A0A0K8RHY9, 40S ribosomal protein S12, Ixodes ricinus

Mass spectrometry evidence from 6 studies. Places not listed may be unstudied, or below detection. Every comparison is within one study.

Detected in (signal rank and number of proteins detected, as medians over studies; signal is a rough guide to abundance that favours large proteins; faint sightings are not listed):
- midgut [#85 of 810 (4 studies, 59 to 140)]
- eggs [#60 of 210 (1 study)]
- hemocytes [#82 of 220 (1 study)]

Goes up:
- two days of feeding vs unfed, in midgut of Ixodes ricinus nymphs: 3.1-fold (n=3)
- 4 days after detachment vs unfed, in midgut of adult female Ixodes ricinus ticks: 2.7-fold (n=3)
- 6 days after detachment vs unfed, in midgut of adult female Ixodes ricinus ticks: 2.6-fold (n=3)
- 11 days after detachment vs unfed, in midgut of adult female Ixodes ricinus ticks: 2.2-fold (n=3)